# HSPA14 (Heat shock 70 kDa protein 14), Homo sapiens (entries 1 to 227 of 681)

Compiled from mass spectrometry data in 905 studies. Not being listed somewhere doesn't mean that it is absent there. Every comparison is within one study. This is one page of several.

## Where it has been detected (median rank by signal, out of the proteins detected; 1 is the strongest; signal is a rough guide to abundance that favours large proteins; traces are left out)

• CHME3 cells; rank 370 of 3800 (1 study)
• high-grade glioma; rank 350 of 2300 (1 study)
• lymphoma cell lines; rank 860 of 9100 (1 study)
• NCI-H660 cells; rank 880 of 9500 (1 study)
• testis; rank 600 of 3900 (2 studies, 600 to 610)
• OCI-Ly1 cells; rank 860 of 7900 (1 study)
• MNT-1 cells; rank 780 of 5800 (2 studies, 710 to 860)
• MDA-MB-231-LM2 cells; rank 820 of 5600 (1 study)
• UM-UC-3 cells; rank 790 of 5200 (1 study)
• osteosarcoma cells; rank 950 of 7100 (1 study)
• trophectoderm-like cells; rank 1000 of 8600 (1 study)
• embryoid bodies; rank 960 of 7200 (1 study)
• KM12L4a cells; rank 880 of 5600 (1 study)
• OPM-2 cells; rank 1200 of 8100 (1 study)
• SNU-C5 cells (Homo sapiens with Escherichia coli); rank 1200 of 9100 (1 study)
• 143B cells; rank 900 of 4500 (1 study)
• gingival fibroblasts (Homo sapiens with Human alphaherpesvirus 1); rank 980 of 5200 (1 study)
• SNU-C5 cells; rank 1200 of 8000 (1 study)
• A549 cells (Homo sapiens with Simian adenovirus Y25 with Severe acute respiratory syndrome coronavirus 2); rank 1100 of 6400 (1 study)
• NCI-H1568 cells; rank 1200 of 7200 (1 study)
• A2780 cells; rank 1200 of 7300 (3 studies, 1000 to 1500)
• COR-L24 cells; rank 1300 of 8500 (1 study)
• NCI-H292 cells; rank 1100 of 6000 (1 study)
• MCF7 and T47D cells; rank 1300 of 7400 (1 study)
• K562 cells; rank 1200 of 5900 (23 studies, middle half 850 to 1300)
• KMS-34 cells; rank 1000 of 4700 (1 study)
• T-ALL cells; rank 1300 of 7500 (1 study)
• GP2d cells; rank 1200 of 6200 (1 study)
• iPSC-derived cardiomyocyte differentiation culture; rank 1000 of 4400 (1 study)
• A549-ACE2 cells (Homo sapiens with Severe acute respiratory syndrome coronavirus 2); rank 1200 of 5700 (3 studies, 1200 to 2700)
• K029A cells; rank 1300 of 6300 (1 study)
• PSN1 cells; rank 1500 of 8900 (1 study)
• RKO cells; rank 1200 of 5200 (9 studies, middle half 1100 to 1300)
• OV81.2 cells; rank 1400 of 7200 (1 study)
• Jurkat cells; rank 1300 of 6200 (17 studies, middle half 1200 to 1700)
• Kasumi-1 cells; rank 1100 of 4500 (3 studies, 800 to 1600)
• BLM cells; rank 1500 of 7700 (1 study)
• MOLT-4 cells; rank 1300 of 5600 (2 studies, 1200 to 1300)
• NT2-D1 cells; rank 1200 of 4800 (1 study)
• RPMI-8226 cells; rank 1200 of 4900 (3 studies, 890 to 1300)
• Ewing sarcoma xenograft tumors (Homo sapiens with Mus musculus); rank 1300 of 5600 (1 study)
• LP-1 cells; rank 1600 of 8100 (1 study)
• A549-ACE2 cells; rank 1300 of 5700 (3 studies, 1200 to 2500)
• HMy2.C1R cells; rank 1500 of 7700 (1 study)
• NALM-6 cells; rank 1600 of 8100 (1 study)
• naive pluripotent stem cells; rank 1200 of 4300 (1 study)
• A549 cells (Homo sapiens with Influenza B virus); rank 1300 of 5300 (1 study)
• HAP1 cells; rank 1500 of 7000 (12 studies, middle half 1300 to 1700)
• KM12 cells; rank 1300 of 5500 (2 studies)
• giant cell tumor of bone cells; rank 1500 of 7000 (1 study)
• RC-K8 cells; rank 1600 of 7800 (1 study)
• DU145 cells; rank 1400 of 6200 (2 studies, 920 to 1900)
• bone marrow mesenchymal stem cells; rank 1500 of 7100 (1 study)
• LM3 cells; rank 1300 of 5300 (1 study)
• T-REx-293 cells; rank 1500 of 7100 (2 studies, 1400 to 1600)
• prostate cancer cells; rank 1800 of 9600 (1 study)
• SaOS-2 cells; rank 1300 of 5400 (2 studies, 1100 to 1600)
• SW620 cells; rank 1500 of 6500 (5 studies, 800 to 1900)
• BT-474 cells; rank 1400 of 5800 (4 studies, 720 to 1900)
• AC16 cells (Homo sapiens with Severe acute respiratory syndrome coronavirus 2); rank 1200 of 4400 (1 study)
• Flp-In 293 cells; rank 1600 of 7700 (1 study)
• MIA PaCa-2 cells; rank 1400 of 6100 (9 studies, middle half 1300 to 1800)
• SK-MEL-239 cells; rank 1300 of 4700 (1 study)
• AsPC-1 cells; rank 1400 of 5300 (2 studies, 1200 to 1500)
• Flp-In T-REx 293 cells; rank 1700 of 8300 (1 study)
• SEM cells; rank 1700 of 8100 (1 study)
• H460 cells; rank 1500 of 6500 (1 study)
• KM12SM cells; rank 1500 of 6700 (1 study)
• HFFF-TERT fibroblasts (Homo sapiens with human cytomegalovirus); rank 1400 of 5800 (1 study)
• dermal microvascular endothelial cells; rank 1600 of 6700 (2 studies, 1400 to 1700)
• LNCaP cells; rank 1500 of 6400 (4 studies, 1100 to 2600)
• DAOY cells; rank 1500 of 5900 (2 studies)
• MOLM-13 cells; rank 1300 of 4800 (4 studies, 790 to 2000)
• RS4;11 cells; rank 1500 of 5800 (1 study)
• ovarian clear cell carcinoma cells; rank 1500 of 6100 (1 study)
• stem cell-derived cerebral organoids; rank 1500 of 5600 (1 study)
• mammary epithelial and breast cancer cell lines; rank 1300 of 4300 (1 study)
• MFM223 and MDA-MB-231 cells; rank 1600 of 6900 (1 study)
• U1 cells (Homo sapiens with Human immunodeficiency virus 1); rank 1600 of 6400 (1 study)
• HEK293 cells; rank 1500 of 6000 (46 studies, middle half 1200 to 1900)
• U937 cells; rank 1500 of 5400 (6 studies, 850 to 1800)
• embryonic stem cells; rank 1700 of 7100 (6 studies, 970 to 2200)
• Burkitt lymphoma tumor; rank 1400 of 4900 (1 study)
• HEL92.1.7 cells; rank 1500 of 5800 (1 study)
• HaCaT cells (Homo sapiens with Human alphaherpesvirus 1); rank 1500 of 5800 (1 study)
• UT-7 cells; rank 1500 of 5900 (1 study)
• LS1034 cells; rank 1800 of 7900 (1 study)
• induced pluripotent stem cells; rank 1700 of 7300 (18 studies, middle half 1400 to 1900)
• HCT-15 cells; rank 1500 of 5400 (1 study)
• epithelial cells; rank 1100 of 2900 (1 study)
• NB1 cells; rank 1900 of 8300 (2 studies, 1800 to 2000)
• U-87 MG cells; rank 1800 of 7400 (3 studies, 1000 to 2500)
• A673 cells; rank 1600 of 5900 (2 studies, 1000 to 2200)
• HEK293T cells; rank 1500 of 5400 (44 studies, middle half 1200 to 1800)
• LUHMES cells; rank 1400 of 4700 (2 studies, 1200 to 1700)
• 1321N1 cells; rank 2200 of 11000 (1 study)
• luminal progenitor cells; rank 1600 of 5800 (1 study)
• MEG-01 cells; rank 1800 of 7300 (2 studies, 1100 to 2500)
• OVSAHO cells; rank 1500 of 5000 (1 study)
• Caco-2 cells (Homo sapiens with Severe acute respiratory syndrome coronavirus 2); rank 1500 of 5100 (4 studies, 1200 to 2300)
• H441 cells; rank 1900 of 7700 (2 studies, 1400 to 2300)
• THP-1 cells; rank 1600 of 5900 (13 studies, middle half 1300 to 2000)
• MUTZ-3 cells; rank 1400 of 4200 (1 study)
• A549 cells; rank 1700 of 6400 (25 studies, middle half 1500 to 1900)
• MV4-11 cells; rank 1700 of 6300 (6 studies, 1400 to 2400)
• AC16 cells; rank 1700 of 6500 (2 studies, 1600 to 1800)
• Huh7 cells (Homo sapiens with MERS coronavirus); rank 1800 of 6900 (1 study)
• Ramos cells; rank 1400 of 4500 (5 studies, 890 to 2500)
• HEK293 Flp-In cells; rank 2000 of 8400 (1 study)
• A549 cells (Homo sapiens with Severe acute respiratory syndrome coronavirus 2); rank 1400 of 4100 (4 studies, 1200 to 1700)
• THP-1 macrophages (Homo sapiens with Vaccinia virus); rank 1800 of 7200 (1 study)
• MM.1S cells; rank 1600 of 5600 (8 studies, middle half 1500 to 1900)
• bladder cancer cell lines; rank 1500 of 4900 (1 study)
• LS180 cells; rank 2300 of 11000 (1 study)
• MM6 cells; rank 1700 of 5900 (1 study)
• NCI-H1975 cells; rank 1600 of 5500 (2 studies, 1500 to 1800)
• H9 embryonic stem cells; rank 1500 of 4600 (1 study)
• A549 cells (Homo sapiens with Human adenovirus C serotype 5); rank 1600 of 5600 (1 study)
• JeKo-1 cells; rank 1600 of 5500 (1 study)
• HT-29 cells; rank 1900 of 7500 (5 studies, 1500 to 2300)
• iPSC-derived cardiac cells; rank 1800 of 6800 (1 study)
• choroid plexus organoids; rank 1800 of 6300 (1 study)
• mesangial cells; rank 1800 of 6800 (1 study)
• HK-2 cells (Homo sapiens with Severe acute respiratory syndrome coronavirus 2); rank 1500 of 4300 (1 study)
• OCI cells; rank 1200 of 2900 (1 study)
• ES-2 cells; rank 1500 of 4800 (1 study)
• SIG-M5 cells; rank 1700 of 5800 (1 study)
• osteoblasts; rank 1900 of 7100 (1 study)
• NCI-H929 cells; rank 2000 of 8500 (1 study)
• prostate tumor orthograft (Homo sapiens with Mus musculus); rank 1200 of 3000 (1 study)
• 1BR3-hTERT cells; rank 1900 of 7400 (1 study)
• JJN-3 cells; rank 2000 of 8400 (1 study)
• A431/CCKBR cells; rank 1300 of 3500 (1 study)
• KG-1 cells; rank 1700 of 6000 (1 study)
• iPS cells; rank 1400 of 3800 (4 studies)
• cultured cancer cells; rank 2000 of 8300 (1 study)
• SW1990 cells; rank 1900 of 7000 (1 study)
• ACH-3P cells; rank 1100 of 2600 (1 study)
• SD-1 cells; rank 1700 of 5700 (1 study)
• neural stem cells; rank 2100 of 8400 (2 studies, 1300 to 2800)
• SW1463 cells; rank 2100 of 8600 (1 study)
• HCCLM3 cells; rank 1700 of 5800 (1 study)
• cervical squamous cell carcinoma cells; rank 1800 of 6300 (1 study)
• Merkel cell carcinoma xenograft tumor (Homo sapiens with Mus musculus); rank 2300 of 11000 (1 study)
• H1792 cells; rank 1200 of 2900 (1 study)
• SK-MEL-28 cells; rank 2400 of 11000 (1 study)
• foreskin fibroblasts; rank 1900 of 7200 (1 study)
• A549-hACE2 cells (Homo sapiens with Severe acute respiratory syndrome coronavirus 2); rank 1900 of 6700 (1 study)
• BT-549 cells; rank 1800 of 5900 (4 studies, 1100 to 2100)
• CCRF-CEM cells; rank 1400 of 3600 (1 study)
• LGG275 astrocytoma cells; rank 1700 of 5300 (1 study)
• DLD-1 cells; rank 1400 of 3800 (9 studies, middle half 1200 to 1700)
• HaCaT cells; rank 1800 of 5800 (5 studies, 1100 to 2300)
• coronary artery smooth muscle cells; rank 1500 of 4000 (1 study)
• SK-MEL-147 cells; rank 2100 of 8000 (1 study)
• A549 cells (Homo sapiens with Influenza A virus); rank 2000 of 7100 (4 studies, 1500 to 2700)
• SH-SY5Y cells; rank 2000 of 7500 (13 studies, middle half 1900 to 2500)
• SW480 cells; rank 1900 of 6700 (8 studies, middle half 1700 to 2100)
• Huh7 cells (Homo sapiens with SARS coronavirus); rank 1900 of 6500 (1 study)
• ME-1 cells; rank 1800 of 5800 (1 study)
• KBM-7 cells; rank 2100 of 7500 (1 study)
• A549-hACE2 cells; rank 1900 of 6700 (1 study)
• A375 cells; rank 1800 of 6000 (13 studies, middle half 1500 to 1900)
• OCI-AML3 cells; rank 1600 of 4300 (3 studies, 1100 to 1900)
• OECM-1 cells; rank 1900 of 6700 (1 study)
• MEL202 R625G-DEG cells; rank 2100 of 7900 (1 study)
• Mast97 cells; rank 2200 of 8700 (1 study)
• B-ALL cells; rank 1000 of 1800 (1 study)
• MO3.13 cells; rank 1400 of 3200 (1 study)
• EOL-1 cells; rank 1800 of 5900 (1 study)
• C1R cells; rank 1100 of 2200 (1 study)
• hematopoietic stem cells; rank 1400 of 3500 (1 study)
• THP-1 macrophages; rank 1800 of 5500 (7 studies, 1000 to 3300)
• A431 cells; rank 1900 of 6200 (4 studies, 1400 to 2400)
• SUM159PT cells; rank 1800 of 5600 (5 studies, 1000 to 3700)
• T24 cells; rank 1600 of 4400 (4 studies, 970 to 2200)
• OCI-AML2 cells; rank 1800 of 5200 (2 studies, 1300 to 2300)
• Huh1 cells; rank 1900 of 5900 (2 studies, 1700 to 2000)
• KM12C cells; rank 2000 of 6800 (1 study)
• A-498 cells; rank 1800 of 5300 (2 studies, 1600 to 2000)
• renal proximal tubular epithelial cells (Homo sapiens with BK polyomavirus); rank 2100 of 7500 (1 study)
• imBMEP-A cells; rank 1500 of 3500 (1 study)
• THP-1 cells (Homo sapiens with Semliki Forest virus); rank 1700 of 4900 (1 study)
• urothelial cells (Homo sapiens with BK polyomavirus); rank 2100 of 7500 (1 study)
• QBI-293 cells; rank 2100 of 7000 (1 study)
• cultured breast cell line; rank 2100 of 6900 (1 study)
• H1299 cells; rank 2100 of 7300 (3 studies, 850 to 2200)
• LX-2 cells; rank 2100 of 7300 (2 studies, 1800 to 2400)
• MCF7-TR cells; rank 1400 of 3100 (1 study)
• colon cancer cells; rank 1900 of 6100 (1 study)
• cancer cell lines; rank 2100 of 6900 (2 studies, 1800 to 2300)
• OCI-AML5 cells; rank 1900 of 5900 (1 study)
• MDA-MB-468 cells; rank 2000 of 6200 (4 studies, 830 to 2700)
• SK-BR-3 cells; rank 1900 of 5600 (3 studies, 630 to 2700)
• lymphoblastoid cells; rank 1500 of 3600 (2 studies, 1200 to 1800)
• urothelial cells; rank 2200 of 7500 (1 study)
• 22Rv1 cells; rank 2000 of 6000 (5 studies, 1800 to 2600)
• MAST109 cells; rank 2400 of 8700 (1 study)
• colorectal cancer organoids; rank 2000 of 6300 (2 studies, 1600 to 2400)
• HCT116 cells; rank 1900 of 5600 (30 studies, middle half 1800 to 2200)
• MD55A3 cells; rank 2200 of 7700 (1 study)
• SCaBER cells; rank 1900 of 5400 (1 study)
• C-33 A cells; rank 950 of 1400 (1 study)
• head and neck squamous cell carcinoma tumor; rank 2500 of 9200 (1 study)
• pancreatic cancer cells; rank 2200 of 7000 (2 studies, 690 to 3600)
• A375R cells; rank 1900 of 5600 (1 study)
• breast tumor; rank 1900 of 5400 (2 studies, 1600 to 2200)
• kidney tubular epithelial cells; rank 2500 of 9200 (1 study)
• mobilized peripheral blood CD34+ cells; rank 2400 of 8300 (1 study)
• renal proximal tubular epithelial cells; rank 2300 of 7500 (1 study)
• T2 cells; rank 1800 of 4700 (1 study)
• HLE-B3 cells; rank 1800 of 4600 (1 study)
• HPAF-II cells; rank 1800 of 4900 (1 study)
• MDA-MB-415 cells; rank 1700 of 4000 (1 study)
• Panc 10.05 cells; rank 1900 of 5500 (1 study)
• BT-20 cells; rank 2000 of 6000 (2 studies, 1500 to 2600)
• MCF10A cells; rank 2000 of 5600 (9 studies, middle half 1700 to 2100)
• SK-N-SH cells (Homo sapiens with Severe acute respiratory syndrome coronavirus 2); rank 1800 of 4600 (1 study)
• NCI-H2030 cells; rank 2000 of 5600 (2 studies, 1900 to 2000)
• LOUCY cells; rank 1600 of 3600 (1 study)
• U2OS cells; rank 1900 of 5400 (17 studies, middle half 1700 to 2200)
• MOLT-16 cells; rank 1500 of 3400 (1 study)
• fibroblasts (Homo sapiens with human cytomegalovirus); rank 2100 of 6600 (1 study)
• low-density neutrophils; rank 1500 of 3200 (1 study)
• placenta barrier model; rank 2200 of 7000 (1 study)
• AML cells; rank 2000 of 5700 (3 studies, 440 to 2100)
• PEER cells; rank 1500 of 3400 (1 study)